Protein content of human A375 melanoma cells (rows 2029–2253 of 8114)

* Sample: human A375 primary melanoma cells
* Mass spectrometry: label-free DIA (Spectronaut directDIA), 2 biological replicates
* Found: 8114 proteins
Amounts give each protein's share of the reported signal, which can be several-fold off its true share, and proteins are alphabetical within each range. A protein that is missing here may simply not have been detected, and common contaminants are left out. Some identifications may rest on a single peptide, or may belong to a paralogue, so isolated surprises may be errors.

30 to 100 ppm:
gene_name	protein
AACS	Acetoacetyl-CoA synthetase
AARS2	Alanine--tRNA ligase, mitochondrial
AARSD1	Alanyl-tRNA editing protein Aarsd1
ABCD3	ATP-binding cassette sub-family D member 3
ABR	Active breakpoint cluster region-related protein
ACO1	Cytoplasmic aconitate hydratase
ACOT1	Acyl-coenzyme A thioesterase 1
ACOT8	Acyl-coenzyme A thioesterase 8
ACSL1	Long-chain-fatty-acid--CoA ligase 1
ADD1	Alpha-adducin
ADNP	Activity-dependent neuroprotector homeobox protein
AP3M2	AP-3 complex subunit mu-2
ARL6IP4	ADP-ribosylation factor-like protein 6-interacting protein 4
ARMC10	Armadillo repeat-containing protein 10
ARMCX1	Armadillo repeat-containing X-linked protein 1
ATP6V1G1	V-type proton ATPase subunit G 1
AURKAIP1	Small ribosomal subunit protein mS38
BABAM2	BRISC and BRCA1-A complex member 2
BCL7C	B-cell CLL/lymphoma 7 protein family member C
BLTP2	Bridge-like lipid transfer protein family member 2
BLVRB	Flavin reductase (NADPH)
BOD1L1	Biorientation of chromosomes in cell division protein 1-like 1
BRCC3	Lys-63-specific deubiquitinase BRCC36
BUB1	Mitotic checkpoint serine/threonine-protein kinase BUB1
BUD31	Protein BUD31 homolog
CARS2	Probable cysteine--tRNA ligase, mitochondrial
CCDC51	Mitochondrial potassium channel
CCNK	Cyclin-K
CD74	HLA class II histocompatibility antigen gamma chain
CDK2AP1/CDK2AP2	Cyclin-dependent kinase 2-associated protein 1
CEP170	Centrosomal protein of 170 kDa
CHCHD4	Mitochondrial intermembrane space import and assembly protein 40
CHP1	Calcineurin B homologous protein 1
CIAO2B	Cytosolic iron-sulfur assembly component 2B
CIRBP	Cold-inducible RNA-binding protein
CLPB	Mitochondrial disaggregase
CLUH	Clustered mitochondria protein homolog
CMBL	Carboxymethylenebutenolidase homolog
CNPY4	Protein canopy homolog 4
COPS3	COP9 signalosome complex subunit 3
CPSF2	Cleavage and polyadenylation specificity factor subunit 2
CPT2	Carnitine O-palmitoyltransferase 2, mitochondrial
CSNK2A2	Casein kinase II subunit alpha'
CTAG1A	Cancer/testis antigen 1
CUL2	Cullin-2
CUL4A	Cullin-4A
CZIB	CXXC motif containing zinc binding protein
DBR1	Lariat debranching enzyme
DBT	Lipoamide acyltransferase component of branched-chain alpha-keto acid dehydrogenase complex, mitochondrial
DCAF8	DDB1- and CUL4-associated factor 8
DCTD	Deoxycytidylate deaminase
DERA	Deoxyribose-phosphate aldolase
DHX8	ATP-dependent RNA helicase DHX8
DNAJC9	DnaJ homolog subfamily C member 9
DNPEP	Aspartyl aminopeptidase
DYNC1LI1	Cytoplasmic dynein 1 light intermediate chain 1
ECI2	Enoyl-CoA delta isomerase 2
EDF1	Endothelial differentiation-related factor 1
EFL1	Elongation factor-like GTPase 1
EIF2B5	Translation initiation factor eIF2B subunit epsilon
EIF4E2	Eukaryotic translation initiation factor 4E type 2
EMC1	ER membrane protein complex subunit 1
ENAH	Protein enabled homolog
EPS15	Epidermal growth factor receptor substrate 15
EPS8	Epidermal growth factor receptor kinase substrate 8
EXOSC5	Exosome complex component RRP46
FADS2	Acyl-CoA 6-desaturase
FAM50A	Protein FAM50A
FLYWCH2	FLYWCH family member 2
FRG1	Protein FRG1
GAK	Cyclin-G-associated kinase
GALK2	N-acetylgalactosamine kinase
GATAD2B	Transcriptional repressor p66-beta
GCLC	Glutamate--cysteine ligase catalytic subunit
GET4	Golgi to ER traffic protein 4 homolog
GIPC1	PDZ domain-containing protein GIPC1
GLRX5	Glutaredoxin-related protein 5, mitochondrial
GMDS	GDP-mannose 4,6 dehydratase
GMPPA	Mannose-1-phosphate guanylyltransferase regulatory subunit alpha
GRB2	Growth factor receptor-bound protein 2
GTF3C5	General transcription factor 3C polypeptide 5
HAT1	Histone acetyltransferase type B catalytic subunit
HDHD5	Haloacid dehalogenase-like hydrolase domain-containing 5
HEXIM1	Protein HEXIM1
HIKESHI	Protein Hikeshi
HLA-B	HLA class I histocompatibility antigen, B alpha chain
HMGCL	Hydroxymethylglutaryl-CoA lyase, mitochondrial
IAH1	Isoamyl acetate-hydrolyzing esterase 1 homolog
IDI1	Isopentenyl-diphosphate Delta-isomerase 1
ILK	Scaffold protein ILK
IRF2BP2	Interferon regulatory factor 2-binding protein 2
IST1	IST1 homolog
IWS1	Protein IWS1 homolog
KLC2	Kinesin light chain 2
KRT18	Keratin, type I cytoskeletal 18
KTN1	Kinectin
LAMTOR3	Ragulator complex protein LAMTOR3
LAMTOR5	Ragulator complex protein LAMTOR5
LCMT1	Leucine carboxyl methyltransferase 1
LIMA1	LIM domain and actin-binding protein 1
LRRFIP1	Leucine-rich repeat flightless-interacting protein 1
LRRFIP2	Leucine-rich repeat flightless-interacting protein 2
LZTFL1	Leucine zipper transcription factor-like protein 1
MACF1	Microtubule-actin cross-linking factor 1, isoforms 1/2/3/4/5
MAD2L1	Mitotic spindle assembly checkpoint protein MAD2A
MANSC4	MANSC domain-containing protein 4
MAP2K3	Dual specificity mitogen-activated protein kinase kinase 3
MARCKS	Myristoylated alanine-rich C-kinase substrate
MEPCE	7SK snRNA methylphosphate capping enzyme
MIEN1	Migration and invasion enhancer 1
MMAB	Corrinoid adenosyltransferase MMAB
MMS19	MMS19 nucleotide excision repair protein homolog
MOB4	MOB-like protein phocein
MOCS3	Adenylyltransferase and sulfurtransferase MOCS3
MRPL19	Large ribosomal subunit protein bL19m
MRPL2	Large ribosomal subunit protein uL2m
MRPL47	Large ribosomal subunit protein uL29m
MRPL53	Large ribosomal subunit protein mL53
MRPS2	Small ribosomal subunit protein uS2m
MSH2	DNA mismatch repair protein Msh2
MT-ATP8	ATP synthase F(0) complex subunit 8
MVB12A	Multivesicular body subunit 12A
MYO1E	Unconventional myosin-Ie
NAA25	N-alpha-acetyltransferase 25, NatB auxiliary subunit
NDUFA11	NADH dehydrogenase [ubiquinone] 1 alpha subcomplex subunit 11
NDUFA7	NADH dehydrogenase [ubiquinone] 1 alpha subcomplex subunit 7
NDUFB2	NADH dehydrogenase [ubiquinone] 1 beta subcomplex subunit 2, mitochondrial
NDUFC2	NADH dehydrogenase [ubiquinone] 1 subunit C2
NDUFS4	NADH dehydrogenase [ubiquinone] iron-sulfur protein 4, mitochondrial
NELFCD	Negative elongation factor C/D
NIP7	60S ribosome subunit biogenesis protein NIP7 homolog
NKIRAS1	NF-kappa-B inhibitor-interacting Ras-like protein 1
NKRF	NF-kappa-B-repressing factor
NSUN4	5-cytosine rRNA methyltransferase NSUN4
NUCB1	Nucleobindin-1
NUDCD3	NudC domain-containing protein 3
NUP85	Nuclear pore complex protein Nup85
OVCA2	Esterase OVCA2
PACSIN2	Protein kinase C and casein kinase substrate in neurons protein 2
PCBP4	Poly(rC)-binding protein 4
PDP1	[Pyruvate dehydrogenase [acetyl-transferring]]-phosphatase 1, mitochondrial
PDS5B	Sister chromatid cohesion protein PDS5 homolog B
PGM5	Phosphoglucomutase-like protein 5
PHLDB2	Pleckstrin homology-like domain family B member 2
PKD1	Polycystin-1
PPOX	Protoporphyrinogen oxidase
PPP1R12A	Protein phosphatase 1 regulatory subunit 12A
PRKAR2B	cAMP-dependent protein kinase type II-beta regulatory subunit
PRPSAP2	Phosphoribosyl pyrophosphate synthase-associated protein 2
PTGFRN	Prostaglandin F2 receptor negative regulator
PTPN23	Tyrosine-protein phosphatase non-receptor type 23
PUS7	Pseudouridylate synthase 7 homolog
RAB3GAP2	Rab3 GTPase-activating protein non-catalytic subunit
RABL6	Rab-like protein 6
RANBP3	Ran-binding protein 3
RBFOX2	RNA binding protein fox-1 homolog 2
RBM22	Pre-mRNA-splicing factor RBM22
RBM4	RNA-binding protein 4
RBM42	RNA-binding protein 42
RGPD5	RANBP2-like and GRIP domain-containing protein 5/6
RNF114	E3 ubiquitin-protein ligase RNF114
RNF213	E3 ubiquitin-protein ligase RNF213
ROCK2	Rho-associated protein kinase 2
RPAIN	RPA-interacting protein
RPAP3	RNA polymerase II-associated protein 3
RSL24D1	Probable ribosome biogenesis protein RLP24
RTF1	RNA polymerase-associated protein RTF1 homolog
SAP30BP	SAP30-binding protein
SCFD1	Sec1 family domain-containing protein 1
SCRIB	Protein scribble homolog
SDAD1	Protein SDA1 homolog
SEPTIN8	Septin-8
SERPINB1	Leukocyte elastase inhibitor
SH2D4A	SH2 domain-containing protein 4A
SH3GLB1	Endophilin-B1
SIN3A	Paired amphipathic helix protein Sin3a
SLC1A4	Neutral amino acid transporter A
SLC25A15	Mitochondrial ornithine transporter 1
SLTM	SAFB-like transcription modulator
SMAP	Small acidic protein
SMARCA5	SWI/SNF-related matrix-associated actin-dependent regulator of chromatin subfamily A member 5
SMARCD2	SWI/SNF-related matrix-associated actin-dependent regulator of chromatin subfamily D member 2
SMNDC1	Survival of motor neuron-related-splicing factor 30
SNX27	Sorting nexin-27
SNX6	Sorting nexin-6
SOD2	Superoxide dismutase [Mn], mitochondrial
SOX10	Transcription factor SOX-10
SPART	Spartin
SPCS3	Signal peptidase complex subunit 3
SRPRA	Signal recognition particle receptor subunit alpha
SYAP1	Synapse-associated protein 1
TATDN1	Deoxyribonuclease TATDN1
TBCE	Tubulin-specific chaperone E
TBL1XR1	F-box-like/WD repeat-containing protein TBL1XR1
TEX10	Testis-expressed protein 10
TFB1M	Dimethyladenosine transferase 1, mitochondrial
THOC3	THO complex subunit 3
THOP1	Thimet oligopeptidase
TMED7	Transmembrane emp24 domain-containing protein 7
TMEM11	Transmembrane protein 11, mitochondrial
TMEM165	Putative divalent cation/proton antiporter TMEM165
TMX1	Thioredoxin-related transmembrane protein 1
TNFAIP2	Tumor necrosis factor alpha-induced protein 2
TNKS1BP1	182 kDa tankyrase-1-binding protein
TNS3	Tensin-3
TOMM5	Mitochondrial import receptor subunit TOM5 homolog
TPD52L1	Tumor protein D53
TRAPPC3	Trafficking protein particle complex subunit 3
TSNAX	Translin-associated protein X
TSPO	Translocator protein
UBA5	Ubiquitin-like modifier-activating enzyme 5
UBL4A	Ubiquitin-like protein 4A
UBXN6	UBX domain-containing protein 6
UPP1	Uridine phosphorylase 1
UTP18	U3 small nucleolar RNA-associated protein 18 homolog
WBP2	WW domain-binding protein 2
WDR33	pre-mRNA 3' end processing protein WDR33
XPO5	Exportin-5
YLPM1	YLP motif-containing protein 1
YTHDC1	YTH domain-containing protein 1
YTHDF2	YTH domain-containing family protein 2
ZCCHC8	Zinc finger CCHC domain-containing protein 8
ZFR	Zinc finger RNA-binding protein
ZNF598	E3 ubiquitin-protein ligase ZNF598
ZNF638	Zinc finger protein 638